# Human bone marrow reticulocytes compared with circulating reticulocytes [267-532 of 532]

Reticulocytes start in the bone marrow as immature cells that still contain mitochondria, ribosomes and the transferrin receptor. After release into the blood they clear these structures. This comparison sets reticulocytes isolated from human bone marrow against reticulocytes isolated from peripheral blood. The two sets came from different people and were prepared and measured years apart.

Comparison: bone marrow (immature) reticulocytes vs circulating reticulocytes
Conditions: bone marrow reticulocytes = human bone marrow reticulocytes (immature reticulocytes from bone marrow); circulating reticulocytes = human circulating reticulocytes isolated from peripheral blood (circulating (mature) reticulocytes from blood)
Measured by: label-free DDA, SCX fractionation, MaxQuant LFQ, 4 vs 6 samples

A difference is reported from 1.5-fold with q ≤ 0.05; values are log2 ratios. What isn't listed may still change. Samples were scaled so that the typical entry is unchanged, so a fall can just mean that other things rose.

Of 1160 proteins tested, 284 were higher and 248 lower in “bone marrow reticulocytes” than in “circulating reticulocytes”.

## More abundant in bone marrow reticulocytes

| Gene | Name | Log2 fold change | q |
| --- | --- | --- | --- |
| HSPA5 | Endoplasmic reticulum chaperone BiP | +1.9 | 0.0003 |
| NFE2 | Transcription factor NF-E2 45 kDa subunit | +1.9 | 0.03 |
| GCA | Grancalcin | +1.9 | 0.004 |
| EEF1G | Elongation factor 1-gamma | +1.9 | 0.04 |
| CD2AP | CD2-associated protein | +1.9 | 0.003 |
| DYNC1LI1 | Cytoplasmic dynein 1 light intermediate chain 1 | +1.8 | 0.002 |
| DCTN2 | Dynactin subunit 2 | +1.8 | 0.0009 |
| DARS1 | Aspartate--tRNA ligase, cytoplasmic | +1.8 | 4e-05 |
| MYL6 | Myosin light polypeptide 6 | +1.8 | 0.0001 |
| ATL3 | Atlastin-3 | +1.8 | 0.003 |
| TESC | Calcineurin B homologous protein 3 | +1.8 | 0.0005 |
| EIF3A | Eukaryotic translation initiation factor 3 subunit A | +1.8 | 0.0003 |
| LARP1 | La-related protein 1 | +1.8 | 0.0001 |
| GPCPD1 | Glycerophosphocholine phosphodiesterase GPCPD1 | +1.8 | 0.0002 |
| DNM1L | Dynamin-1-like protein | +1.8 | 0.04 |
| GBF1 | Golgi-specific brefeldin A-resistance guanine nucleotide exchange factor 1 | +1.8 | 0.002 |
| HYPK | Huntingtin-interacting protein K | +1.8 | 0.0002 |
| MAP3K20 | Mitogen-activated protein kinase kinase kinase 20 | +1.8 | 0.0002 |
| RPL22 | Large ribosomal subunit protein eL22 | +1.8 | 0.0006 |
| RAB11B/RAB11A | Ras-related protein Rab-11B | +1.7 | 0.0001 |
| PARVB | Beta-parvin | +1.7 | 0.002 |
| ATP7A | Copper-transporting ATPase 1 | +1.7 | 0.008 |
| VARS1 | Valine--tRNA ligase | +1.7 | 0.02 |
| MOB1B/MOB1A | MOB kinase activator 1B | +1.7 | 0.0005 |
| WDR26 | WD repeat-containing protein 26 | +1.7 | 0.006 |
| CYB5R3 | NADH-cytochrome b5 reductase 3 | +1.7 | 0.0002 |
| TPD52L2 | Tumor protein D54 | +1.7 | 0.01 |
| TBC1D15 | TBC1 domain family member 15 | +1.7 | 0.004 |
| LSM2 | U6 snRNA-associated Sm-like protein LSm2 | +1.7 | 0.0009 |
| HBS1L | HBS1-like protein | +1.7 | 0.0008 |
| SPC24 | Kinetochore protein Spc24 | +1.7 | 0.009 |
| RPL23A | Large ribosomal subunit protein uL23 | +1.7 | 0.01 |
| LZTFL1 | Leucine zipper transcription factor-like protein 1 | +1.6 | 0.01 |
| PLEK2 | Pleckstrin-2 | +1.6 | 0.005 |
| RAB5A | Ras-related protein Rab-5A | +1.6 | 0.003 |
| TUBB2A/TUBB2B | Tubulin beta-2A chain | +1.6 | 0.002 |
| ACTR1A | Alpha-centractin | +1.6 | 0.001 |
| SNX3 | Sorting nexin-3 | +1.6 | 0.01 |
| RPL11 | Large ribosomal subunit protein uL5 | +1.6 | 0.01 |
| TUBA1B | Tubulin alpha-1B chain | +1.6 | 0.0003 |
| ANKLE1 | Ankyrin repeat and LEM domain-containing protein 1 | +1.6 | 0.003 |
| AP2M1 | AP-2 complex subunit mu | +1.6 | 0.0009 |
| ZC3H15 | Zinc finger CCCH domain-containing protein 15 | +1.6 | 0.01 |
| CLTC | Clathrin heavy chain 1 | +1.5 | 0.0001 |
| TRIM10 | Tripartite motif-containing protein 10 | +1.5 | 0.0004 |
| HNRNPR | Heterogeneous nuclear ribonucleoprotein R | +1.5 | 0.01 |
| RAB1B | Ras-related protein Rab-1B | +1.5 | 0.01 |
| SNX9 | Sorting nexin-9 | +1.5 | 0.01 |
| SPC25 | Kinetochore protein Spc25 | +1.5 | 0.006 |
| GTPBP1 | GTP-binding protein 1 | +1.5 | 0.0007 |
| PABPC1 | Polyadenylate-binding protein 1 | +1.5 | 0.008 |
| PTBP1 | Polypyrimidine tract-binding protein 1 | +1.5 | 0.004 |
| CORO1C | Coronin-1C | +1.5 | 0.03 |
| C9orf78 | Splicing factor C9orf78 | +1.5 | 0.04 |
| AIMP1 | Aminoacyl tRNA synthase complex-interacting multifunctional protein 1 | +1.5 | 0.0007 |
| RAB7A | Ras-related protein Rab-7a | +1.5 | 0.0002 |
| HECTD1 | E3 ubiquitin-protein ligase HECTD1 | +1.4 | 0.0004 |
| ARF4 | ADP-ribosylation factor 4 | +1.4 | 0.003 |
| EHBP1L1 | EH domain-binding protein 1-like protein 1 | +1.4 | 0.002 |
| MYL4 | Myosin light chain 4 | +1.4 | 0.0004 |
| LARS1 | Leucine--tRNA ligase, cytoplasmic | +1.4 | 0.0003 |
| RPS15A | Small ribosomal subunit protein uS8 | +1.4 | 0.008 |
| AQP1 | Aquaporin-1 | +1.4 | 0.006 |
| COPB2 | Coatomer subunit beta' | +1.3 | 0.008 |
| FERMT3 | Fermitin family homolog 3 | +1.3 | 0.0003 |
| AP2S1 | AP-2 complex subunit sigma | +1.3 | 0.03 |
| PRKAB1 | 5'-AMP-activated protein kinase subunit beta-1 | +1.3 | 0.02 |
| SEC22B | Vesicle-trafficking protein SEC22b | +1.3 | 0.005 |
| TRIP13 | Pachytene checkpoint protein 2 homolog | +1.3 | 0.003 |
| HNRNPA2B1 | Heterogeneous nuclear ribonucleoproteins A2/B1 | +1.3 | 0.007 |
| PFDN4 | Prefoldin subunit 4 | +1.3 | 0.04 |
| EIF3M | Eukaryotic translation initiation factor 3 subunit M | +1.3 | 0.005 |
| MINPP1 | Multiple inositol polyphosphate phosphatase 1 | +1.3 | 0.02 |
| SMS | Spermine synthase | +1.2 | 0.04 |
| NAP1L1 | Nucleosome assembly protein 1-like 1 | +1.2 | 0.0003 |
| DNAJA4 | DnaJ homolog subfamily A member 4 | +1.2 | 0.02 |
| ERMAP | Erythroid membrane-associated protein | +1.2 | 0.01 |
| RPS15 | Small ribosomal subunit protein uS19 | +1.2 | 0.02 |
| P4HB | Protein disulfide-isomerase | +1.2 | 0.02 |
| NACA | Nascent polypeptide-associated complex subunit alpha | +1.2 | 0.0003 |
| RPSA/RPSA2 | Small ribosomal subunit protein uS2 | +1.2 | 3e-05 |
| EIF3F | Eukaryotic translation initiation factor 3 subunit F | +1.2 | 0.002 |
| PICALM | Phosphatidylinositol-binding clathrin assembly protein | +1.2 | 0.03 |
| DDX3X | ATP-dependent RNA helicase DDX3X | +1.2 | 0.0004 |
| RPS11 | Small ribosomal subunit protein uS17 | +1.2 | 0.02 |
| DCTN1 | Dynactin subunit 1 | +1.2 | 0.03 |
| VAT1 | Synaptic vesicle membrane protein VAT-1 homolog | +1.2 | 0.02 |
| DNAJC9 | DnaJ homolog subfamily C member 9 | +1.2 | 0.004 |
| ATP6V0A1 | V-type proton ATPase 116 kDa subunit a 1 | +1.2 | 0.005 |
| ACTR1B | Beta-centractin | +1.2 | 0.03 |
| ERP29 | Endoplasmic reticulum resident protein 29 | +1.1 | 0.01 |
| TERF2IP | Telomeric repeat-binding factor 2-interacting protein 1 | +1.1 | 0.0004 |
| PIN1 | Peptidyl-prolyl cis-trans isomerase NIMA-interacting 1 | +1.1 | 0.003 |
| CHMP5 | Charged multivesicular body protein 5 | +1.1 | 0.04 |
| MAT2B | Methionine adenosyltransferase 2 subunit beta | +1.1 | 0.006 |
| TBK1 | Serine/threonine-protein kinase TBK1 | +1.1 | 0.02 |
| RANBP10 | Ran-binding protein 10 | +1.1 | 0.03 |
| AP1B1 | AP-1 complex subunit beta-1 | +1.1 | 0.001 |
| NIBAN2 | Protein Niban 2 | +1.1 | 0.02 |
| RAB21 | Ras-related protein Rab-21 | +1.1 | 0.04 |
| ABCF1 | ATP-binding cassette sub-family F member 1 | +1.1 | 0.02 |
| HSP90AB1 | Heat shock protein HSP 90-beta | +1.1 | 0.0004 |
| TTC1 | Tetratricopeptide repeat protein 1 | +1.0 | 0.02 |
| YBX1 | Y-box-binding protein 1 | +1.0 | 0.005 |
| IQGAP2 | Ras GTPase-activating-like protein IQGAP2 | +1.0 | 0.009 |
| SCYL1 | N-terminal kinase-like protein | +1.0 | 0.04 |
| SERBP1 | SERPINE1 mRNA-binding protein 1 | +1.0 | 0.03 |
| LPIN2 | Phosphatidate phosphatase LPIN2 | +1.0 | 0.004 |
| USP24 | Ubiquitin carboxyl-terminal hydrolase 24 | +1.0 | 0.01 |
| RPS19 | Small ribosomal subunit protein eS19 | +1.0 | 0.002 |
| VCPIP1 | Deubiquitinating protein VCPIP1 | +1.0 | 0.003 |
| CSNK2A1/CSNK2A3 | Casein kinase II subunit alpha | +1.0 | 0.007 |
| TAB1 | TGF-beta-activated kinase 1 and MAP3K7-binding protein 1 | +1.0 | 0.02 |
| GSPT1 | Eukaryotic peptide chain release factor GTP-binding subunit ERF3A | +1.0 | 0.008 |
| NECAP2 | Adaptin ear-binding coat-associated protein 2 | +1.0 | 0.01 |
| STAT1 | Signal transducer and activator of transcription 1-alpha/beta | +1.0 | 0.04 |
| FCHO2 | F-BAR domain only protein 2 | +1.0 | 0.04 |
| PPIB | Peptidyl-prolyl cis-trans isomerase B | +0.9 | 0.03 |
| NUBP2 | Cytosolic Fe-S cluster assembly factor NUBP2 | +0.9 | 0.04 |
| SND1 | Staphylococcal nuclease domain-containing protein 1 | +0.9 | 0.009 |
| PURA | Transcriptional activator protein Pur-alpha | +0.9 | 0.04 |
| EEF1A1/EEF1A1P5/EEF1A2 | Elongation factor 1-alpha 1 | +0.9 | 0.02 |
| RABGAP1L | Rab GTPase-activating protein 1-like | +0.9 | 0.02 |
| NUP93 | Nuclear pore complex protein Nup93 | +0.9 | 0.02 |
| ELP1 | Elongator complex protein 1 | +0.9 | 0.03 |
| SARS1 | Serine--tRNA ligase, cytoplasmic | +0.9 | 0.01 |
| RHOG | Rho-related GTP-binding protein RhoG | +0.9 | 0.02 |
| RAB5B | Ras-related protein Rab-5B | +0.9 | 0.02 |
| RAB3IL1 | Guanine nucleotide exchange factor for Rab-3A | +0.9 | 0.001 |
| BCAM | Basal cell adhesion molecule | +0.9 | 0.04 |
| KARS1 | Lysine--tRNA ligase | +0.8 | 0.03 |
| UBXN6 | UBX domain-containing protein 6 | +0.8 | 0.04 |
| HDAC6 | Protein deacetylase HDAC6 | +0.8 | 0.03 |
| PPIP5K2 | Inositol hexakisphosphate and diphosphoinositol-pentakisphosphate kinase 2 | +0.8 | 0.02 |
| OGT | UDP-N-acetylglucosamine--peptide N-acetylglucosaminyltransferase 110 kDa subunit | +0.8 | 0.02 |
| HSP90AA1 | Heat shock protein HSP 90-alpha | +0.8 | 0.002 |
| EIF3L | Eukaryotic translation initiation factor 3 subunit L | +0.8 | 0.02 |
| MAPRE1 | Microtubule-associated protein RP/EB family member 1 | +0.8 | 0.01 |
| RARS1 | Arginine--tRNA ligase, cytoplasmic | +0.8 | 0.003 |
| CLIC2 | Chloride intracellular channel protein 2 | +0.8 | 0.05 |
| MARK3 | MAP/microtubule affinity-regulating kinase 3 | +0.8 | 0.05 |
| BMP2K | BMP-2-inducible protein kinase | +0.8 | 0.04 |
| PPP4C | Serine/threonine-protein phosphatase 4 catalytic subunit | +0.8 | 0.02 |
| CDV3 | Protein CDV3 homolog | +0.8 | 0.006 |
| CAPZA1 | F-actin-capping protein subunit alpha-1 | +0.7 | 0.02 |
| TSG101 | Tumor susceptibility gene 101 protein | +0.7 | 0.02 |
| ZC3HAV1 | Zinc finger CCCH-type antiviral protein 1 | +0.7 | 0.01 |
| SRP72 | Signal recognition particle subunit SRP72 | +0.7 | 0.01 |
| SH3GL1 | Endophilin-A2 | +0.7 | 0.04 |
| TANGO2 | Transport and Golgi organization protein 2 homolog | +0.7 | 0.03 |
| SCFD1 | Sec1 family domain-containing protein 1 | +0.7 | 0.004 |
| EHD1 | EH domain-containing protein 1 | +0.7 | 0.04 |
| CHMP2A | Charged multivesicular body protein 2a | +0.7 | 0.01 |
| XPOT | Exportin-T | +0.7 | 0.02 |
| CAPZA2 | F-actin-capping protein subunit alpha-2 | +0.7 | 0.02 |
| STRAP | Serine-threonine kinase receptor-associated protein | +0.7 | 0.02 |
| AP2B1 | AP-2 complex subunit beta | +0.7 | 0.005 |
| ATP6V1H | V-type proton ATPase subunit H | +0.7 | 0.05 |
| RPLP2 | Large ribosomal subunit protein P2 | +0.7 | 0.0009 |
| PPP6R3 | Serine/threonine-protein phosphatase 6 regulatory subunit 3 | +0.6 | 0.05 |
| VPS4A | Vacuolar protein sorting-associated protein 4A | +0.6 | 0.04 |
| EIF2S2 | Eukaryotic translation initiation factor 2 subunit 2 | +0.6 | 0.02 |
| DDX1 | ATP-dependent RNA helicase DDX1 | +0.6 | 0.03 |
| RPS28 | Small ribosomal subunit protein eS28 | +0.6 | 0.01 |
| PCBP2 | Poly(rC)-binding protein 2 | +0.6 | 0.04 |
| LRRC57 | Leucine-rich repeat-containing protein 57 | +0.6 | 0.05 |

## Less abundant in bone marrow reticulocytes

| Gene name | Protein | Log2 fold change | q |
| --- | --- | --- | --- |
| PEF1 | Peflin | -1.1 | 0.04 |
| CA3 | Carbonic anhydrase 3 | -1.0 | 0.04 |
| ST13/ST13P5 | Hsc70-interacting protein | -1.0 | 0.01 |
| GNB2 | Guanine nucleotide-binding protein G(I)/G(S)/G(T) subunit beta-2 | -1.0 | 0.02 |
| TBCA | Tubulin-specific chaperone A | -1.0 | 0.002 |
| USP14 | Ubiquitin carboxyl-terminal hydrolase 14 | -1.0 | 0.0002 |
| EIF6 | Eukaryotic translation initiation factor 6 | -1.0 | 0.02 |
| HEBP1 | Heme-binding protein 1 | -1.0 | 0.005 |
| BROX | BRO1 domain-containing protein BROX | -1.0 | 0.0008 |
| MDH1 | Malate dehydrogenase, cytoplasmic | -1.0 | 0.0002 |
| CCT5 | T-complex protein 1 subunit epsilon | -1.0 | 0.002 |
| YWHAE | 14-3-3 protein epsilon | -1.0 | 0.0002 |
| TUBA4A | Tubulin alpha-4A chain | -1.0 | 0.007 |
| BOLA2 | BolA-like protein 2 | -1.0 | 0.006 |
| CUL3 | Cullin-3 | -1.0 | 0.008 |
| FKBP1A | Peptidyl-prolyl cis-trans isomerase FKBP1A | -1.0 | 0.04 |
| PSMD2 | 26S proteasome non-ATPase regulatory subunit 2 | -1.0 | 0.0004 |
| TPM3 | Tropomyosin alpha-3 chain | -1.0 | 0.001 |
| EIF4B | Eukaryotic translation initiation factor 4B | -1.0 | 0.03 |
| PSMA3 | Proteasome subunit alpha type-3 | -1.0 | 0.002 |
| PTPA | Serine/threonine-protein phosphatase 2A activator | -1.0 | 0.005 |
| CAT | Catalase | -1.0 | 0.0005 |
| FLOT1 | Flotillin-1 | -1.0 | 0.0005 |
| HAGH | Hydroxyacylglutathione hydrolase, mitochondrial | -0.9 | 0.004 |
| QDPR | Dihydropteridine reductase | -0.9 | 0.04 |
| UGP2 | UTP--glucose-1-phosphate uridylyltransferase | -0.9 | 0.001 |
| PRDX1 | Peroxiredoxin-1 | -0.9 | 0.002 |
| FAS | Tumor necrosis factor receptor superfamily member 6 | -0.9 | 0.05 |
| CAPN1 | Calpain-1 catalytic subunit | -0.9 | 0.0007 |
| RNF123 | E3 ubiquitin-protein ligase RNF123 | -0.9 | 0.0009 |
| TKFC | Triokinase/FMN cyclase | -0.9 | 0.003 |
| PSMB1 | Proteasome subunit beta type-1 | -0.9 | 0.01 |
| CAD | Multifunctional protein CAD | -0.9 | 0.01 |
| RPS27A/UBA52/UBB/… | Ubiquitin-ribosomal protein eS31 fusion protein | -0.9 | 0.01 |
| RNF114 | E3 ubiquitin-protein ligase RNF114 | -0.9 | 0.04 |
| GLRX3 | Glutaredoxin-3 | -0.9 | 0.002 |
| EIF2S3/EIF2S3B | Eukaryotic translation initiation factor 2 subunit 3 | -0.9 | 0.002 |
| APRT | Adenine phosphoribosyltransferase | -0.9 | 0.003 |
| GET4 | Golgi to ER traffic protein 4 homolog | -0.9 | 0.03 |
| RAD23A | UV excision repair protein RAD23 homolog A | -0.9 | 0.009 |
| GOT1 | Aspartate aminotransferase, cytoplasmic | -0.8 | 0.002 |
| ALDH1A1 | Aldehyde dehydrogenase 1A1 | -0.8 | 0.0005 |
| COPS8 | COP9 signalosome complex subunit 8 | -0.8 | 0.03 |
| GDI2 | Rab GDP dissociation inhibitor beta | -0.8 | 0.0004 |
| LDHA | L-lactate dehydrogenase A chain | -0.8 | 0.007 |
| CARHSP1 | Calcium-regulated heat-stable protein 1 | -0.8 | 0.02 |
| PSMA1 | Proteasome subunit alpha type-1 | -0.8 | 0.04 |
| BLVRA | Biliverdin reductase A | -0.8 | 0.002 |
| YWHAZ | 14-3-3 protein zeta/delta | -0.8 | 0.02 |
| UBE2N | Ubiquitin-conjugating enzyme E2 N | -0.8 | 0.002 |
| SH3GLB2 | Endophilin-B2 | -0.8 | 0.03 |
| BAG6 | Large proline-rich protein BAG6 | -0.8 | 0.03 |
| TBCEL | Tubulin-specific chaperone cofactor E-like protein | -0.8 | 0.02 |
| GLOD4 | Glyoxalase domain-containing protein 4 | -0.8 | 0.003 |
| FARSB | Phenylalanine--tRNA ligase beta subunit | -0.8 | 0.03 |
| RAP1A | Ras-related protein Rap-1A | -0.8 | 0.02 |
| WBP2 | WW domain-binding protein 2 | -0.8 | 0.01 |
| PDCD6IP | Programmed cell death 6-interacting protein | -0.8 | 0.002 |
| UBR4 | E3 ubiquitin-protein ligase UBR4 | -0.8 | 0.002 |
| LAP3 | Cytosol aminopeptidase | -0.8 | 0.01 |
| CCT3 | T-complex protein 1 subunit gamma | -0.8 | 0.0003 |
| TKT | Transketolase | -0.8 | 0.02 |
| CCT7 | T-complex protein 1 subunit eta | -0.7 | 0.001 |
| GMPR | GMP reductase 1 | -0.7 | 0.001 |
| APEH | Acylamino-acid-releasing enzyme | -0.7 | 0.004 |
| TALDO1 | Transaldolase | -0.7 | 0.002 |
| HBQ1 | Hemoglobin subunit theta-1 | -0.7 | 0.04 |
| AK1 | Adenylate kinase isoenzyme 1 | -0.7 | 0.01 |
| ELOC | Elongin-C | -0.7 | 0.006 |
| CA1 | Carbonic anhydrase 1 | -0.7 | 0.005 |
| TBCD | Tubulin-specific chaperone D | -0.7 | 0.01 |
| PNP | Purine nucleoside phosphorylase | -0.7 | 0.004 |
| CCT4 | T-complex protein 1 subunit delta | -0.7 | 0.0004 |
| ATP6V1B2 | V-type proton ATPase subunit B, brain isoform | -0.7 | 0.02 |
| DNAJB1 | DnaJ homolog subfamily B member 1 | -0.7 | 0.02 |
| YBX3 | Y-box-binding protein 3 | -0.7 | 0.02 |
| ADD2 | Beta-adducin | -0.7 | 0.005 |
| TRIM21 | E3 ubiquitin-protein ligase TRIM21 | -0.7 | 0.02 |
| OTUB1 | Ubiquitin thioesterase OTUB1 | -0.7 | 0.01 |
| AGO2 | Protein argonaute-2 | -0.7 | 0.02 |
| TGM2 | Protein-glutamine gamma-glutamyltransferase 2 | -0.7 | 0.0008 |
| PSMA7 | Proteasome subunit alpha type-7 | -0.7 | 0.007 |
| ATIC | Bifunctional purine biosynthesis protein ATIC | -0.7 | 0.005 |
| CAST | Calpastatin | -0.7 | 0.001 |
| MSN | Moesin | -0.7 | 0.03 |
| PCBP1 | Poly(rC)-binding protein 1 | -0.7 | 0.02 |
| PAICS | Bifunctional phosphoribosylaminoimidazole carboxylase/phosphoribosylaminoimidazole succinocarboxamide synthetase | -0.7 | 0.01 |
| WDR1 | WD repeat-containing protein 1 | -0.6 | 0.03 |
| SPTA1 | Spectrin alpha chain, erythrocytic 1 | -0.6 | 0.0009 |
| SPTB | Spectrin beta chain, erythrocytic | -0.6 | 0.001 |
| MTAP | S-methyl-5'-thioadenosine phosphorylase | -0.6 | 0.04 |
| NSFL1C | NSFL1 cofactor p47 | -0.6 | 0.004 |
| CBR1 | Carbonyl reductase [NADPH] 1 | -0.6 | 0.05 |
| CALM3/CALM2/CALM1 | Calmodulin-3 | -0.6 | 0.005 |
| GBE1 | 1,4-alpha-glucan-branching enzyme | -0.6 | 0.04 |
| XPO7 | Exportin-7 | -0.6 | 0.004 |
| HGS | Hepatocyte growth factor-regulated tyrosine kinase substrate | -0.6 | 0.04 |
| SLC4A1 | Band 3 anion transport protein | -0.6 | 0.001 |
| YWHAQ | 14-3-3 protein theta | -0.6 | 0.006 |
| PFKM | ATP-dependent 6-phosphofructokinase, muscle type | -0.6 | 0.03 |